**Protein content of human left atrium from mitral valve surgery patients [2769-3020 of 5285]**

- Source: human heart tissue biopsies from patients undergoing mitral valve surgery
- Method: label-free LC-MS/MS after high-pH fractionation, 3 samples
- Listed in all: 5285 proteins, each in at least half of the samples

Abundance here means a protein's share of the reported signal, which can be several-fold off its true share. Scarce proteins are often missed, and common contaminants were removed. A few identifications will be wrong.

{"rank": 2769, "gene": "MAGED2", "share (ppm)": 12}
{"rank": 2770, "gene": "TRAPPC8", "share (ppm)": 12}
{"rank": 2771, "gene": "SLC25A42", "share (ppm)": 12}
{"rank": 2772, "gene": "WDR82", "share (ppm)": 12}
{"rank": 2773, "gene": "FCHSD2", "share (ppm)": 12}
{"rank": 2774, "gene": "KIAA1217", "share (ppm)": 12}
{"rank": 2775, "gene": "SH3PXD2B", "share (ppm)": 12}
{"rank": 2776, "gene": "ABHD16A", "share (ppm)": 12}
{"rank": 2777, "gene": "SMC3", "share (ppm)": 12}
{"rank": 2778, "gene": "GRN", "share (ppm)": 12}
{"rank": 2779, "gene": "RUFY1", "share (ppm)": 12}
{"rank": 2780, "gene": "RARRES2", "share (ppm)": 12}
{"rank": 2781, "gene": "PSIP1", "share (ppm)": 12}
{"rank": 2782, "gene": "SNAP23", "share (ppm)": 12}
{"rank": 2783, "gene": "THYN1", "share (ppm)": 12}
{"rank": 2784, "gene": "RAB8A", "share (ppm)": 12}
{"rank": 2785, "gene": "MRPL2", "share (ppm)": 12}
{"rank": 2786, "gene": "SLC25A46", "share (ppm)": 12}
{"rank": 2787, "gene": "PKIG", "share (ppm)": 12}
{"rank": 2788, "gene": "GNL3", "share (ppm)": 12}
{"rank": 2789, "gene": "PLIN5", "share (ppm)": 12}
{"rank": 2790, "gene": "ITGA5", "share (ppm)": 12}
{"rank": 2791, "gene": "CC2D1A", "share (ppm)": 12}
{"rank": 2792, "gene": "HAX1", "share (ppm)": 12}
{"rank": 2793, "gene": "RNF103-CHMP3", "share (ppm)": 12}
{"rank": 2794, "gene": "SCRIB", "share (ppm)": 12}
{"rank": 2795, "gene": "SHMT1", "share (ppm)": 12}
{"rank": 2796, "gene": "HEXA", "share (ppm)": 12}
{"rank": 2797, "gene": "DRG2", "share (ppm)": 12}
{"rank": 2798, "gene": "VPS4B", "share (ppm)": 12}
{"rank": 2799, "gene": "EIF2B1", "share (ppm)": 12}
{"rank": 2800, "gene": "NUDT6", "share (ppm)": 12}
{"rank": 2801, "gene": "YKT6", "share (ppm)": 12}
{"rank": 2802, "gene": "LSM6", "share (ppm)": 12}
{"rank": 2803, "gene": "COMMD4", "share (ppm)": 12}
{"rank": 2804, "gene": "ATP6V0A1", "share (ppm)": 12}
{"rank": 2805, "gene": "TRA2B", "share (ppm)": 12}
{"rank": 2806, "gene": "PNMA2", "share (ppm)": 12}
{"rank": 2807, "gene": "ARPIN", "share (ppm)": 12}
{"rank": 2808, "gene": "MOB1A/MOB1B", "share (ppm)": 12}
{"rank": 2809, "gene": "ZNF512", "share (ppm)": 12}
{"rank": 2810, "gene": "SMAP", "share (ppm)": 12}
{"rank": 2811, "gene": "COA1", "share (ppm)": 12}
{"rank": 2812, "gene": "M6PR", "share (ppm)": 12}
{"rank": 2813, "gene": "COMMD3", "share (ppm)": 12}
{"rank": 2814, "gene": "SSR4", "share (ppm)": 12}
{"rank": 2815, "gene": "OSTF1", "share (ppm)": 12}
{"rank": 2816, "gene": "PLEKHF1", "share (ppm)": 12}
{"rank": 2817, "gene": "TMTC3", "share (ppm)": 12}
{"rank": 2818, "gene": "PHYKPL", "share (ppm)": 12}
{"rank": 2819, "gene": "NBEA", "share (ppm)": 12}
{"rank": 2820, "gene": "DDX60", "share (ppm)": 12}
{"rank": 2821, "gene": "STAT6", "share (ppm)": 12}
{"rank": 2822, "gene": "DPY30", "share (ppm)": 12}
{"rank": 2823, "gene": "IGBP1", "share (ppm)": 12}
{"rank": 2824, "gene": "EEF1E1", "share (ppm)": 12}
{"rank": 2825, "gene": "SETD3", "share (ppm)": 12}
{"rank": 2826, "gene": "BROX", "share (ppm)": 12}
{"rank": 2827, "gene": "MESD", "share (ppm)": 12}
{"rank": 2828, "gene": "STAMBP", "share (ppm)": 12}
{"rank": 2829, "gene": "MRPL40", "share (ppm)": 12}
{"rank": 2830, "gene": "PPOX", "share (ppm)": 12}
{"rank": 2831, "gene": "GNA13", "share (ppm)": 11}
{"rank": 2832, "gene": "RANBP3", "share (ppm)": 11}
{"rank": 2833, "gene": "CLEC14A", "share (ppm)": 11}
{"rank": 2834, "gene": "DLG1", "share (ppm)": 11}
{"rank": 2835, "gene": "U2AF1", "share (ppm)": 11}
{"rank": 2836, "gene": "DPP9", "share (ppm)": 11}
{"rank": 2837, "gene": "SLC2A4", "share (ppm)": 11}
{"rank": 2838, "gene": "POLG2", "share (ppm)": 11}
{"rank": 2839, "gene": "SCOC", "share (ppm)": 11}
{"rank": 2840, "gene": "PSMB8", "share (ppm)": 11}
{"rank": 2841, "gene": "C1QA", "share (ppm)": 11}
{"rank": 2842, "gene": "AASDHPPT", "share (ppm)": 11}
{"rank": 2843, "gene": "TIMP3", "share (ppm)": 11}
{"rank": 2844, "gene": "CDH5", "share (ppm)": 11}
{"rank": 2845, "gene": "PRPSAP1", "share (ppm)": 11}
{"rank": 2846, "gene": "DMTN", "share (ppm)": 11}
{"rank": 2847, "gene": "CLCC1", "share (ppm)": 11}
{"rank": 2848, "gene": "BASP1", "share (ppm)": 11}
{"rank": 2849, "gene": "MXRA5", "share (ppm)": 11}
{"rank": 2850, "gene": "OGA", "share (ppm)": 11}
{"rank": 2851, "gene": "NUDT5", "share (ppm)": 11}
{"rank": 2852, "gene": "WASF2", "share (ppm)": 11}
{"rank": 2853, "gene": "PTGES3L-AARSD1", "share (ppm)": 11}
{"rank": 2854, "gene": "FGF1", "share (ppm)": 11}
{"rank": 2855, "gene": "DRG1", "share (ppm)": 11}
{"rank": 2856, "gene": "APOM", "share (ppm)": 11}
{"rank": 2857, "gene": "SNU13", "share (ppm)": 11}
{"rank": 2858, "gene": "DIAPH1", "share (ppm)": 11}
{"rank": 2859, "gene": "SNF8", "share (ppm)": 11}
{"rank": 2860, "gene": "GUK1", "share (ppm)": 11}
{"rank": 2861, "gene": "SH3RF2", "share (ppm)": 11}
{"rank": 2862, "gene": "EPM2AIP1", "share (ppm)": 11}
{"rank": 2863, "gene": "AKT1", "share (ppm)": 11}
{"rank": 2864, "gene": "PSPC1", "share (ppm)": 11}
{"rank": 2865, "gene": "PTPN1", "share (ppm)": 11}
{"rank": 2866, "gene": "SDHAF2", "share (ppm)": 11}
{"rank": 2867, "gene": "VPS26B", "share (ppm)": 11}
{"rank": 2868, "gene": "POLG", "share (ppm)": 11}
{"rank": 2869, "gene": "MRE11", "share (ppm)": 11}
{"rank": 2870, "gene": "MTOR", "share (ppm)": 11}
{"rank": 2871, "gene": "WASL", "share (ppm)": 11}
{"rank": 2872, "gene": "COX19", "share (ppm)": 11}
{"rank": 2873, "gene": "HDGFL3", "share (ppm)": 11}
{"rank": 2874, "gene": "KANK3", "share (ppm)": 11}
{"rank": 2875, "gene": "VPS37A", "share (ppm)": 11}
{"rank": 2876, "gene": "VPS16", "share (ppm)": 11}
{"rank": 2877, "gene": "CHMP2B", "share (ppm)": 11}
{"rank": 2878, "gene": "EXOC3", "share (ppm)": 11}
{"rank": 2879, "gene": "TRAK1", "share (ppm)": 11}
{"rank": 2880, "gene": "MGARP", "share (ppm)": 11}
{"rank": 2881, "gene": "ANKFY1", "share (ppm)": 11}
{"rank": 2882, "gene": "EPN2", "share (ppm)": 11}
{"rank": 2883, "gene": "APP", "share (ppm)": 11}
{"rank": 2884, "gene": "ANP32E", "share (ppm)": 11}
{"rank": 2885, "gene": "DYNLT1", "share (ppm)": 11}
{"rank": 2886, "gene": "RAB28", "share (ppm)": 11}
{"rank": 2887, "gene": "PRUNE2", "share (ppm)": 11}
{"rank": 2888, "gene": "ACTL6A", "share (ppm)": 11}
{"rank": 2889, "gene": "MAGOHB", "share (ppm)": 11}
{"rank": 2890, "gene": "PRCP", "share (ppm)": 11}
{"rank": 2891, "gene": "MRPL14", "share (ppm)": 11}
{"rank": 2892, "gene": "DIP2C", "share (ppm)": 11}
{"rank": 2893, "gene": "SYAP1", "share (ppm)": 11}
{"rank": 2894, "gene": "MPO", "share (ppm)": 11}
{"rank": 2895, "gene": "VMA22", "share (ppm)": 11}
{"rank": 2896, "gene": "DIS3L2", "share (ppm)": 11}
{"rank": 2897, "gene": "DCAF6", "share (ppm)": 11}
{"rank": 2898, "gene": "LRRC57", "share (ppm)": 11}
{"rank": 2899, "gene": "ASL", "share (ppm)": 11}
{"rank": 2900, "gene": "RAB4A", "share (ppm)": 11}
{"rank": 2901, "gene": "FGF12", "share (ppm)": 11}
{"rank": 2902, "gene": "ATP6V1F", "share (ppm)": 11}
{"rank": 2903, "gene": "MRPL18", "share (ppm)": 11}
{"rank": 2904, "gene": "ATRN", "share (ppm)": 11}
{"rank": 2905, "gene": "TMT1A", "share (ppm)": 11}
{"rank": 2906, "gene": "LPIN1", "share (ppm)": 11}
{"rank": 2907, "gene": "ACIN1", "share (ppm)": 11}
{"rank": 2908, "gene": "ACOX2", "share (ppm)": 10}
{"rank": 2909, "gene": "COMMD8", "share (ppm)": 10}
{"rank": 2910, "gene": "C2orf49", "share (ppm)": 10}
{"rank": 2911, "gene": "ABLIM3", "share (ppm)": 10}
{"rank": 2912, "gene": "BICD2", "share (ppm)": 10}
{"rank": 2913, "gene": "TWF1", "share (ppm)": 10}
{"rank": 2914, "gene": "ITGB4", "share (ppm)": 10}
{"rank": 2915, "gene": "GOLPH3", "share (ppm)": 10}
{"rank": 2916, "gene": "PPP1R14B", "share (ppm)": 10}
{"rank": 2917, "gene": "C2", "share (ppm)": 10}
{"rank": 2918, "gene": "UCP1", "share (ppm)": 10}
{"rank": 2919, "gene": "ACBD3", "share (ppm)": 10}
{"rank": 2920, "gene": "FKBP15", "share (ppm)": 10}
{"rank": 2921, "gene": "SMU1", "share (ppm)": 10}
{"rank": 2922, "gene": "AGFG1", "share (ppm)": 10}
{"rank": 2923, "gene": "TRNT1", "share (ppm)": 10}
{"rank": 2924, "gene": "BAZ1B", "share (ppm)": 10}
{"rank": 2925, "gene": "CDKN2C", "share (ppm)": 10}
{"rank": 2926, "gene": "RGS6", "share (ppm)": 10}
{"rank": 2927, "gene": "SNAP29", "share (ppm)": 10}
{"rank": 2928, "gene": "ERLEC1", "share (ppm)": 10}
{"rank": 2929, "gene": "TUBB3", "share (ppm)": 10}
{"rank": 2930, "gene": "PPP2R5E", "share (ppm)": 10}
{"rank": 2931, "gene": "MAN2B1", "share (ppm)": 10}
{"rank": 2932, "gene": "NSUN2", "share (ppm)": 10}
{"rank": 2933, "gene": "GOLGA5", "share (ppm)": 10}
{"rank": 2934, "gene": "TMX2", "share (ppm)": 10}
{"rank": 2935, "gene": "SZRD1", "share (ppm)": 10}
{"rank": 2936, "gene": "PTPRM", "share (ppm)": 10}
{"rank": 2937, "gene": "CEBPZOS", "share (ppm)": 10}
{"rank": 2938, "gene": "SNRPA1", "share (ppm)": 10}
{"rank": 2939, "gene": "WDR48", "share (ppm)": 10}
{"rank": 2940, "gene": "HAAO", "share (ppm)": 10}
{"rank": 2941, "gene": "RGN", "share (ppm)": 10}
{"rank": 2942, "gene": "RNASE4", "share (ppm)": 10}
{"rank": 2943, "gene": "DGKZ", "share (ppm)": 10}
{"rank": 2944, "gene": "RPRD1B", "share (ppm)": 10}
{"rank": 2945, "gene": "PPTC7", "share (ppm)": 10}
{"rank": 2946, "gene": "SFXN4", "share (ppm)": 10}
{"rank": 2947, "gene": "CORO6", "share (ppm)": 10}
{"rank": 2948, "gene": "MRPS18C", "share (ppm)": 10}
{"rank": 2949, "gene": "TNC", "share (ppm)": 10}
{"rank": 2950, "gene": "LRRFIP1", "share (ppm)": 10}
{"rank": 2951, "gene": "TUBG1/TUBG2", "share (ppm)": 10}
{"rank": 2952, "gene": "HIP1", "share (ppm)": 10}
{"rank": 2953, "gene": "MIEN1", "share (ppm)": 10}
{"rank": 2954, "gene": "NSDHL", "share (ppm)": 10}
{"rank": 2955, "gene": "LRRFIP2", "share (ppm)": 10}
{"rank": 2956, "gene": "HCLS1", "share (ppm)": 10}
{"rank": 2957, "gene": "PROB1", "share (ppm)": 10}
{"rank": 2958, "gene": "DAB2", "share (ppm)": 10}
{"rank": 2959, "gene": "MST1", "share (ppm)": 9.9}
{"rank": 2960, "gene": "DHX30", "share (ppm)": 9.9}
{"rank": 2961, "gene": "PCNP", "share (ppm)": 9.9}
{"rank": 2962, "gene": "ADCY5", "share (ppm)": 9.9}
{"rank": 2963, "gene": "SMIM12", "share (ppm)": 9.9}
{"rank": 2964, "gene": "SBK3", "share (ppm)": 9.9}
{"rank": 2965, "gene": "ARVCF", "share (ppm)": 9.9}
{"rank": 2966, "gene": "ATP2B1", "share (ppm)": 9.9}
{"rank": 2967, "gene": "CDS2", "share (ppm)": 9.9}
{"rank": 2968, "gene": "PRKACB", "share (ppm)": 9.9}
{"rank": 2969, "gene": "CSNK2A2", "share (ppm)": 9.8}
{"rank": 2970, "gene": "PDCD6", "share (ppm)": 9.8}
{"rank": 2971, "gene": "RAB24", "share (ppm)": 9.8}
{"rank": 2972, "gene": "COLGALT1", "share (ppm)": 9.8}
{"rank": 2973, "gene": "ANKS1A", "share (ppm)": 9.8}
{"rank": 2974, "gene": "CTSL", "share (ppm)": 9.8}
{"rank": 2975, "gene": "PYCARD", "share (ppm)": 9.8}
{"rank": 2976, "gene": "SAFB", "share (ppm)": 9.8}
{"rank": 2977, "gene": "RAB11FIP5", "share (ppm)": 9.8}
{"rank": 2978, "gene": "PDLIM4", "share (ppm)": 9.8}
{"rank": 2979, "gene": "FAM3C", "share (ppm)": 9.8}
{"rank": 2980, "gene": "AP1M1", "share (ppm)": 9.8}
{"rank": 2981, "gene": "Mgu", "share (ppm)": 9.8}
{"rank": 2982, "gene": "CLPP", "share (ppm)": 9.8}
{"rank": 2983, "gene": "PPP1R21", "share (ppm)": 9.8}
{"rank": 2984, "gene": "UBXN4", "share (ppm)": 9.8}
{"rank": 2985, "gene": "RIMOC1", "share (ppm)": 9.7}
{"rank": 2986, "gene": "FSTL1", "share (ppm)": 9.7}
{"rank": 2987, "gene": "MRPL10", "share (ppm)": 9.6}
{"rank": 2988, "gene": "C16orf62", "share (ppm)": 9.6}
{"rank": 2989, "gene": "IGFBP2", "share (ppm)": 9.6}
{"rank": 2990, "gene": "SEL1L", "share (ppm)": 9.6}
{"rank": 2991, "gene": "RBBP5", "share (ppm)": 9.6}
{"rank": 2992, "gene": "KIFBP", "share (ppm)": 9.6}
{"rank": 2993, "gene": "MAGI1", "share (ppm)": 9.6}
{"rank": 2994, "gene": "TAPBP", "share (ppm)": 9.6}
{"rank": 2995, "gene": "ATP6V0D1", "share (ppm)": 9.6}
{"rank": 2996, "gene": "RPE", "share (ppm)": 9.6}
{"rank": 2997, "gene": "NUP214", "share (ppm)": 9.6}
{"rank": 2998, "gene": "SEC61B", "share (ppm)": 9.6}
{"rank": 2999, "gene": "CRYZL1", "share (ppm)": 9.5}
{"rank": 3000, "gene": "MTARC1", "share (ppm)": 9.5}
{"rank": 3001, "gene": "AGPAT3", "share (ppm)": 9.5}
{"rank": 3002, "gene": "STAU1", "share (ppm)": 9.5}
{"rank": 3003, "gene": "PICK1", "share (ppm)": 9.5}
{"rank": 3004, "gene": "TBC1D15", "share (ppm)": 9.5}
{"rank": 3005, "gene": "SNTB1", "share (ppm)": 9.5}
{"rank": 3006, "gene": "RBM14", "share (ppm)": 9.5}
{"rank": 3007, "gene": "MAPK9", "share (ppm)": 9.5}
{"rank": 3008, "gene": "U2SURP", "share (ppm)": 9.4}
{"rank": 3009, "gene": "TARS2", "share (ppm)": 9.4}
{"rank": 3010, "gene": "CNPY3", "share (ppm)": 9.4}
{"rank": 3011, "gene": "RILPL1", "share (ppm)": 9.4}
{"rank": 3012, "gene": "ITGA3", "share (ppm)": 9.4}
{"rank": 3013, "gene": "EIF2AK2", "share (ppm)": 9.4}
{"rank": 3014, "gene": "CHD4", "share (ppm)": 9.4}
{"rank": 3015, "gene": "ATG7", "share (ppm)": 9.4}
{"rank": 3016, "gene": "TOMM40L", "share (ppm)": 9.4}
{"rank": 3017, "gene": "WASHC4", "share (ppm)": 9.4}
{"rank": 3018, "gene": "SELENOP", "share (ppm)": 9.4}
{"rank": 3019, "gene": "PIR", "share (ppm)": 9.3}
{"rank": 3020, "gene": "TPD52L1", "share (ppm)": 9.3}